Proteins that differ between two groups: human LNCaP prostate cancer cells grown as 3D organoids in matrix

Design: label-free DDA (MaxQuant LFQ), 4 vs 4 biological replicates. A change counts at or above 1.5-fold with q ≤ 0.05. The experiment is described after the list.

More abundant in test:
symbol	protein_name	fold	replicates_agreeing
SQOR	Sulfide:quinone oxidoreductase, mitochondrial	8.1×	4/4
AMACR	Alpha-methylacyl-CoA racemase	6.8×	4/4
LCP1	Plastin-2	6.7×	4/4
EPHX1	Epoxide hydrolase 1	4.4×	4/4
ALDH5A1	Succinate-semialdehyde dehydrogenase, mitochondrial	3.8×	4/4
REEP6	Receptor expression-enhancing protein 6	3.6×	4/4
ATP1B1	Sodium/potassium-transporting ATPase subunit beta-1	3.3×	4/4
SDSL	Serine dehydratase-like	3.3×	4/4
AIDA	Axin interactor, dorsalization-associated protein	3.3×	4/4
DECR1	2,4-dienoyl-CoA reductase [(3E)-enoyl-CoA-producing], mitochondrial	3.2×	4/4
BCKDHB	2-oxoisovalerate dehydrogenase subunit beta, mitochondrial	3×	4/4
ME1	NADP-dependent malic enzyme	2.9×	4/4
ME2	NAD-dependent malic enzyme, mitochondrial	2.8×	4/4
OCLN	Occludin	2.8×	4/4
PCK2	Phosphoenolpyruvate carboxykinase [GTP], mitochondrial	2.7×	4/4
GPX1	Glutathione peroxidase 1	2.7×	4/4
HIBCH	3-hydroxyisobutyryl-CoA hydrolase, mitochondrial	2.7×	4/4
DNPH1	5-hydroxymethyl-dUMP N-hydrolase	2.6×	4/4
GPD2	Glycerol-3-phosphate dehydrogenase, mitochondrial	2.6×	4/4
DECR2	Peroxisomal 2,4-dienoyl-CoA reductase [(3E)-enoyl-CoA-producing]	2.6×	4/4
LASP1	LIM and SH3 domain protein 1	2.6×	4/4
FOLH1/FOLH1B	Glutamate carboxypeptidase 2	2.6×	4/4
BCKDHA	2-oxoisovalerate dehydrogenase subunit alpha, mitochondrial	2.6×	4/4
UGT2B17	UDP-glucuronosyltransferase 2B17	2.5×	4/4
UQCRH/UQCRHL	Cytochrome b-c1 complex subunit 6, mitochondrial	2.4×	4/4
ALDH2	Aldehyde dehydrogenase, mitochondrial	2.3×	4/4
RBM47	RNA-binding protein 47	2.3×	4/4
GALNT3	Polypeptide N-acetylgalactosaminyltransferase 3	2.3×	4/4
CBR4	3-oxoacyl-[acyl-carrier-protein] reductase	2.3×	4/4
BROX	BRO1 domain-containing protein BROX	2.3×	4/4
NQO1	NAD(P)H dehydrogenase [quinone] 1	2.2×	4/4
STAT3	Signal transducer and activator of transcription 3	2.2×	4/4
NFXL1	NF-X1-type zinc finger protein NFXL1	2.2×	4/4
GLYATL1	Glycine N-acyltransferase-like protein 1	2.2×	4/4
NIPSNAP3A	Protein NipSnap homolog 3A	2.2×	4/4
SEC63	Translocation protein SEC63 homolog	2.1×	4/4
TPD52L1	Tumor protein D53	2.1×	4/4
GLG1	Golgi apparatus protein 1	2.1×	4/4
MAP7	Ensconsin	2.1×	4/4
TOP2B	DNA topoisomerase 2-beta	2.1×	4/4
GM2A	Ganglioside GM2 activator	2.1×	3/3
MRPL28	Large ribosomal subunit protein bL28m	2.1×	4/4
PGRMC2	Membrane-associated progesterone receptor component 2	2.1×	4/4
ANK3	Ankyrin-3	2.1×	4/4
ITPK1	Inositol-tetrakisphosphate 1-kinase	2.1×	4/4
MAP1B	Microtubule-associated protein 1B	2.1×	4/4
EZR	Ezrin	2×	4/4
C11orf54	Ester hydrolase C11orf54	2×	4/4
NARS1	Asparagine--tRNA ligase, cytoplasmic	2×	4/4
PTGR2	Prostaglandin reductase 2	2×	4/4
PEPD	Xaa-Pro dipeptidase	2×	3/3
FKBP1A	Peptidyl-prolyl cis-trans isomerase FKBP1A	2×	4/4
DAP	Death-associated protein 1	2×	4/4
IRF2BP2	Interferon regulatory factor 2-binding protein 2	2×	4/4
SQSTM1	Sequestosome-1	2×	4/4
SOD2	Superoxide dismutase [Mn], mitochondrial	2×	4/4
SLC1A5	Neutral amino acid transporter B(0)	2×	4/4
SDR39U1	Epimerase family protein SDR39U1	2×	4/4
HINT3	Adenosine 5'-monophosphoramidase HINT3	2×	3/3
PCCB	Propionyl-CoA carboxylase beta chain, mitochondrial	2×	4/4
DPYSL2	Dihydropyrimidinase-related protein 2	2×	4/4
MRTFB	Myocardin-related transcription factor B	2×	3/3
RTN3	Reticulon-3	1.9×	4/4
PTGR1	Prostaglandin reductase 1	1.9×	4/4
NUDT19	Acyl-coenzyme A diphosphatase NUDT19	1.9×	4/4
NHERF1	Na(+)/H(+) exchange regulatory cofactor NHE-RF1	1.9×	4/4
GAMT	Guanidinoacetate N-methyltransferase	1.8×	4/4
LDHD	Probable D-lactate dehydrogenase, mitochondrial	1.8×	4/4
SRRT	Serrate RNA effector molecule homolog	1.8×	4/4
SARS1	Serine--tRNA ligase, cytoplasmic	1.8×	4/4
SIAE	Sialate O-acetylesterase	1.8×	4/4
NUCB2	Nucleobindin-2	1.8×	4/4
ALDH3A2	Aldehyde dehydrogenase family 3 member A2	1.8×	4/4
COQ8A	Atypical kinase COQ8A, mitochondrial	1.8×	3/3
SETD3	Actin-histidine N-methyltransferase	1.8×	4/4
SUCLA2	Succinate--CoA ligase [ADP-forming] subunit beta, mitochondrial	1.8×	4/4
CARS1	Cysteine--tRNA ligase, cytoplasmic	1.8×	4/4
CD2AP	CD2-associated protein	1.8×	4/4
CTSB	Cathepsin B	1.8×	4/4
C8orf82	UPF0598 protein C8orf82	1.8×	4/4
SCARB2	Lysosome membrane protein 2	1.7×	4/4
TRIM25	E3 ubiquitin/ISG15 ligase TRIM25	1.7×	4/4
TST	Thiosulfate sulfurtransferase	1.7×	4/4
LPP	Lipoma-preferred partner	1.7×	4/4
ACSL1	Long-chain-fatty-acid--CoA ligase 1	1.7×	4/4
LIMA1	LIM domain and actin-binding protein 1	1.7×	4/4
UFL1	E3 UFM1-protein ligase 1	1.7×	4/4
ACADSB	Short/branched chain specific acyl-CoA dehydrogenase, mitochondrial	1.7×	4/4
FAH	Fumarylacetoacetase	1.7×	4/4
FDXR	NADPH:adrenodoxin oxidoreductase, mitochondrial	1.7×	4/4
CBS	Cystathionine beta-synthase	1.7×	4/4
NCAM2	Neural cell adhesion molecule 2	1.7×	4/4
CTSD	Cathepsin D	1.7×	4/4
HMGA1	High mobility group protein HMG-I/HMG-Y	1.7×	3/3
GCLM	Glutamate--cysteine ligase regulatory subunit	1.6×	4/4
TBCD	Tubulin-specific chaperone D	1.6×	4/4
VAT1	Synaptic vesicle membrane protein VAT-1 homolog	1.6×	4/4
USP5	Ubiquitin carboxyl-terminal hydrolase 5	1.6×	4/4
SELENBP1	Methanethiol oxidase	1.6×	4/4
PRKD1	Serine/threonine-protein kinase D1	1.6×	4/4
SLC3A2	Amino acid transporter heavy chain SLC3A2	1.6×	4/4
HSD17B8	(3R)-3-hydroxyacyl-CoA dehydrogenase	1.6×	4/4
FDX1	Adrenodoxin, mitochondrial	1.6×	2/2
MRPL38	Large ribosomal subunit protein mL38	1.6×	4/4
MRPS30	Large ribosomal subunit protein mL65	1.6×	4/4
TBC1D5	TBC1 domain family member 5	1.6×	4/4
UBA2	SUMO-activating enzyme subunit 2	1.6×	4/4
TOLLIP	Toll-interacting protein	1.6×	4/4
PHGDH	D-3-phosphoglycerate dehydrogenase	1.6×	4/4
IDH1	Isocitrate dehydrogenase [NADP] cytoplasmic	1.6×	4/4
PYCR1	Pyrroline-5-carboxylate reductase 1, mitochondrial	1.6×	4/4
MYO1C	Unconventional myosin-Ic	1.6×	4/4
THNSL1	Threonine synthase-like 1	1.6×	4/4
GSTZ1	Maleylacetoacetate isomerase	1.6×	4/4
HIBADH	3-hydroxyisobutyrate dehydrogenase, mitochondrial	1.6×	4/4
TFRC	Transferrin receptor protein 1	1.6×	4/4
ATAD3A/ATAD3B	ATPase family AAA domain-containing protein 3A	1.6×	4/4
CTSH	Pro-cathepsin H	1.6×	4/4
HNRNPLL	Heterogeneous nuclear ribonucleoprotein L-like	1.6×	3/3
UGDH	UDP-glucose 6-dehydrogenase	1.6×	4/4
TTC1	Tetratricopeptide repeat protein 1	1.6×	2/2
HADHB	Trifunctional enzyme subunit beta, mitochondrial	1.6×	4/4
ALDH9A1	4-trimethylaminobutyraldehyde dehydrogenase	1.6×	4/4
TARS1	Threonine--tRNA ligase 1, cytoplasmic	1.6×	4/4
APOO	MICOS complex subunit MIC26	1.6×	4/4
FTH1	Ferritin heavy chain	1.6×	4/4
DARS2	Aspartate--tRNA ligase, mitochondrial	1.6×	4/4
FAHD1	Oxaloacetate tautomerase FAHD1, mitochondrial	1.6×	4/4
SULT1A1/SULT1A2/SULT1A4/…	Sulfotransferase 1A1	1.6×	2/2
APRT	Adenine phosphoribosyltransferase	1.5×	4/4
TSPO	Translocator protein	1.5×	4/4
APPL1	DCC-interacting protein 13-alpha	1.5×	4/4
NIPSNAP2	Protein NipSnap homolog 2	1.5×	4/4
ERGIC1	Endoplasmic reticulum-Golgi intermediate compartment protein 1	1.5×	4/4
PYGB	Glycogen phosphorylase, brain form	1.5×	4/4
AKT1S1	Proline-rich AKT1 substrate 1	1.5×	4/4
NAAA	N-acylethanolamine-hydrolyzing acid amidase	1.5×	4/4
ABCD3	ATP-binding cassette sub-family D member 3	1.5×	4/4
GARS1	Glycine--tRNA ligase	1.5×	4/4
LAP3	Cytosol aminopeptidase	1.5×	4/4
RTN4	Reticulon-4	1.5×	3/3
SLC35E1	Solute carrier family 35 member E1	1.5×	4/4
ECHDC3	Enoyl-CoA hydratase domain-containing protein 3, mitochondrial	1.5×	4/4
SIL1	Nucleotide exchange factor SIL1	1.5×	4/4
THOC2	THO complex subunit 2	1.5×	4/4
SPR	Sepiapterin reductase	1.5×	4/4
G6PD	Glucose-6-phosphate 1-dehydrogenase	1.5×	4/4

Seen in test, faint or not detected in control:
symbol	protein_name	replicates_detected
EEF1D	Elongation factor 1-delta	4/4
GAGE6/GAGE5	G antigen 6	4/4
MRPL27	Large ribosomal subunit protein bL27m	4/4
MRPL23	Large ribosomal subunit protein uL23m	4/4
IBA57	Iron-sulfur cluster assembly factor IBA57, mitochondrial	4/4
FAM50A	Protein FAM50A	4/4
NAGLU	Alpha-N-acetylglucosaminidase	4/4
MPC2	Mitochondrial pyruvate carrier 2	4/4
EPHX2	Bifunctional epoxide hydrolase 2	4/4
TMEM41B	Transmembrane protein 41B	4/4
GALE	UDP-glucose 4-epimerase	4/4
DGLUCY	D-glutamate cyclase, mitochondrial	4/4
SGPL1	Sphingosine-1-phosphate lyase 1	4/4
NCSTN	Nicastrin	4/4
ATP13A1	Endoplasmic reticulum transmembrane helix translocase	4/4
PPOX	Protoporphyrinogen oxidase	4/4
TJP1	Tight junction protein 1	4/4
TFB2M	Dimethyladenosine transferase 2, mitochondrial	4/4
GRWD1	Glutamate-rich WD repeat-containing protein 1	4/4
EIPR1	EARP and GARP complex-interacting protein 1	4/4
COQ3	Ubiquinone biosynthesis O-methyltransferase, mitochondrial	4/4
NRDC	Nardilysin	4/4
RPP40	Ribonuclease P protein subunit p40	4/4

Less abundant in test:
symbol	protein	fold	replicates_agreeing
GDF15	Growth/differentiation factor 15	15×	4/4
DHX36	ATP-dependent DNA/RNA helicase DHX36	10×	4/4
NDRG1	Protein NDRG1	8.2×	4/4
PDLIM5	PDZ and LIM domain protein 5	8.2×	4/4
ACSL3	Fatty acid CoA ligase Acsl3	7×	4/4
DEGS1	Sphingolipid delta(4)-desaturase DES1	6.5×	3/3
UAP1	UDP-N-acetylhexosamine pyrophosphorylase	6.2×	4/4
STK39	STE20/SPS1-related proline-alanine-rich protein kinase	5.4×	2/2
SARG	Specifically androgen-regulated gene protein	4×	4/4
OSBPL8	Oxysterol-binding protein-related protein 8	3.9×	4/4
FKBP5	Peptidyl-prolyl cis-trans isomerase FKBP5	3.6×	4/4
ATP1B3	Sodium/potassium-transporting ATPase subunit beta-3	3.5×	4/4
H1-5	Histone H1.5	3.1×	4/4
H1-0	Histone H1.0	2.8×	4/4
CYCS	Cytochrome c	2.8×	4/4
LDHA	L-lactate dehydrogenase A chain	2.8×	4/4
ALDOC	Fructose-bisphosphate aldolase C	2.8×	4/4
COASY	Bifunctional coenzyme A synthase	2.7×	4/4
NAP1L1	Nucleosome assembly protein 1-like 1	2.5×	4/4
AKAP8	A-kinase anchor protein 8	2.5×	4/4
ENO2	Gamma-enolase	2.4×	4/4
IGF2R	Cation-independent mannose-6-phosphate receptor	2.3×	4/4
PLOD1	Procollagen-lysine,2-oxoglutarate 5-dioxygenase 1	2.3×	4/4
ZNF143	Zinc finger protein 143	2.3×	4/4
ISG15	Ubiquitin-like protein ISG15	2.2×	3/3
TPT1	Translationally-controlled tumor protein	2.2×	4/4
ENDOD1	Endonuclease domain-containing 1 protein	2.2×	4/4
CLTA	Clathrin light chain A	2.1×	3/3
EXOSC6	Exosome complex component MTR3	2.1×	2/2
ADI1	Acireductone dioxygenase	2.1×	3/3
SMC4	Structural maintenance of chromosomes protein 4	2.1×	4/4
DHFR	Dihydrofolate reductase	2.1×	3/3
CCDC86	Coiled-coil domain-containing protein 86	2.1×	4/4
TCERG1	Transcription elongation regulator 1	2.1×	4/4
PGK1	Phosphoglycerate kinase 1	2.1×	4/4
NDUFA12	NADH dehydrogenase [ubiquinone] 1 alpha subcomplex subunit 12	2.1×	2/2
VBP1	Prefoldin subunit 3	2×	3/3
DTYMK	Thymidylate kinase	2×	4/4
STEAP1	STEAP1 protein	2×	4/4
TAGLN2	Transgelin-2	2×	4/4
ATP5F1D	ATP synthase F(1) complex subunit delta, mitochondrial	2×	4/4
NASP	Nuclear autoantigenic sperm protein	2×	4/4
CPNE3	Copine-3	1.9×	4/4
SEC61B	Protein transport protein Sec61 subunit beta	1.9×	4/4
CLGN	Calmegin	1.9×	3/3
FDFT1	Squalene synthase	1.9×	4/4
PPM1A	Protein phosphatase 1A	1.9×	4/4
SH3GLB2	Endophilin-B2	1.8×	4/4
CALU	Calumenin	1.8×	4/4
GBE1	1,4-alpha-glucan-branching enzyme	1.8×	4/4
DPM1	Dolichol-phosphate mannosyltransferase subunit 1	1.8×	3/3
VTA1	Vacuolar protein sorting-associated protein VTA1 homolog	1.8×	4/4
S100A11	Protein S100-A11	1.8×	4/4
HAT1	Histone acetyltransferase type B catalytic subunit	1.8×	3/3
UCHL5	Ubiquitin carboxyl-terminal hydrolase isozyme L5	1.8×	4/4
OXSR1	Serine/threonine-protein kinase OSR1	1.8×	4/4
ERO1A	ERO1-like protein alpha	1.8×	4/4
LYAR	Cell growth-regulating nucleolar protein	1.8×	4/4
UQCRB	Cytochrome b-c1 complex subunit 7	1.8×	4/4
NDUFB5	NADH dehydrogenase [ubiquinone] 1 beta subcomplex subunit 5, mitochondrial	1.8×	4/4
CBX3	Chromobox protein homolog 3	1.8×	4/4
B2M	Beta-2-microglobulin	1.7×	4/4
ABCC1	Multidrug resistance-associated protein 1	1.7×	4/4
ERP44	Endoplasmic reticulum resident protein 44	1.7×	4/4
TRA2B	Transformer-2 protein homolog beta	1.7×	4/4
FEN1	Flap endonuclease 1	1.7×	4/4
OXCT1	Succinyl-CoA:3-ketoacid coenzyme A transferase 1, mitochondrial	1.7×	4/4
SORD	Sorbitol dehydrogenase	1.7×	4/4
PFKP	ATP-dependent 6-phosphofructokinase, platelet type	1.7×	4/4
EXOSC4	Exosome complex component RRP41	1.7×	4/4
ZC3HAV1	Zinc finger CCCH-type antiviral protein 1	1.7×	4/4
FDPS	Farnesyl pyrophosphate synthase	1.7×	4/4
GTF2F2	General transcription factor IIF subunit 2	1.7×	4/4
EPS8L2	Epidermal growth factor receptor kinase substrate 8-like protein 2	1.7×	3/3
LSM8	U6 snRNA-associated Sm-like protein LSm8	1.7×	4/4
CUL4A	Cullin-4A	1.6×	4/4
NDUFS4	NADH dehydrogenase [ubiquinone] iron-sulfur protein 4, mitochondrial	1.6×	4/4
TBL1XR1/TBL1Y/TBL1X	F-box-like/WD repeat-containing protein TBL1XR1	1.6×	4/4
NUP88	Nuclear pore complex protein Nup88	1.6×	4/4
LARP4	La-related protein 4	1.6×	4/4
CIRBP	Cold-inducible RNA-binding protein	1.6×	4/4
RCC1	Regulator of chromosome condensation	1.6×	4/4
GLO1	Lactoylglutathione lyase	1.6×	4/4
RFC3	Replication factor C subunit 3	1.6×	4/4
FADS2	Acyl-CoA 6-desaturase	1.6×	4/4
FAM162A	Protein FAM162A	1.6×	4/4
HYOU1	Hypoxia up-regulated protein 1	1.6×	4/4
CFL2	Cofilin-2	1.6×	4/4
GBF1	Golgi-specific brefeldin A-resistance guanine nucleotide exchange factor 1	1.6×	4/4
NDUFA6	NADH dehydrogenase [ubiquinone] 1 alpha subcomplex subunit 6	1.6×	4/4
RAB14	Ras-related protein Rab-14	1.6×	4/4
TBL3	Transducin beta-like protein 3	1.6×	4/4
DIAPH1	Protein diaphanous homolog 1	1.6×	4/4
GTF2E1	General transcription factor IIE subunit 1	1.6×	3/3
IPO7	Importin-7	1.6×	4/4
MRPL24	Large ribosomal subunit protein uL24m	1.6×	4/4
SYNGR2	Synaptogyrin-2	1.6×	2/2
SSR1	Translocon-associated protein subunit alpha	1.6×	4/4
DDX20	Probable ATP-dependent RNA helicase DDX20	1.6×	3/3
H1-10	Histone H1.10	1.5×	4/4
PARP1	Poly [ADP-ribose] polymerase 1	1.5×	4/4
RBM10	RNA-binding protein 10	1.5×	4/4
GGH	Gamma-glutamyl hydrolase	1.5×	4/4
STOML2	Stomatin-like protein 2, mitochondrial	1.5×	4/4
TARS2	Threonine--tRNA ligase, mitochondrial	1.5×	4/4
ANP32E	Acidic leucine-rich nuclear phosphoprotein 32 family member E	1.5×	4/4
IFT25	Intraflagellar transport protein 25 homolog	1.5×	4/4
TECR	Very-long-chain enoyl-CoA reductase	1.5×	4/4
UCHL3	Ubiquitin carboxyl-terminal hydrolase isozyme L3	1.5×	3/3
SFXN3	Sideroflexin-3	1.5×	4/4
CYB5B	Cytochrome b5 type B	1.5×	3/3

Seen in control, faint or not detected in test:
gene	protein	replicates_detected
KLK3	Prostate-specific antigen	4/4
TMEM205	Transmembrane protein 205	4/4
ALCAM	CD166 antigen	4/4
HK2	Hexokinase-2	4/4
MRPS17	Small ribosomal subunit protein uS17m	4/4
MAGEA10	Melanoma-associated antigen 10	4/4
USP15	Ubiquitin carboxyl-terminal hydrolase 15	4/4
NTMT1	N-terminal Xaa-Pro-Lys N-methyltransferase 1	4/4
FN1	Fibronectin	4/4
MAD2L1	Mitotic spindle assembly checkpoint protein MAD2A	4/4
IQGAP2	Ras GTPase-activating-like protein IQGAP2	4/4
PLCB4	1-phosphatidylinositol 4,5-bisphosphate phosphodiesterase beta-4	4/4

What differed: apalutamide-resistant vs parental. Apalutamide is a second-generation androgen receptor (AR) antagonist. A clonal apalutamide-resistant LNCaP line, kept in 10 µM drug, and parental LNCaP were grown as three-dimensional organoids in a matrix and compared by label-free proteomics.

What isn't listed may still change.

PSMA (FOLH1), a clinical marker of castration-resistant disease, is higher in the resistant organoids while KLK3 (PSA) was detected only in the parental organoids and FKBP5 and SARG fall, indicating reduced AR output. Lipid and branched-chain catabolic enzymes (DECR1, DECR2, AMACR, HIBCH, BCKDHA/BCKDHB) and the malic enzymes ME1 (NADP-dependent) and ME2 rise. As the resistant line is a single clone, part of the difference may be clonal rather than caused by resistance.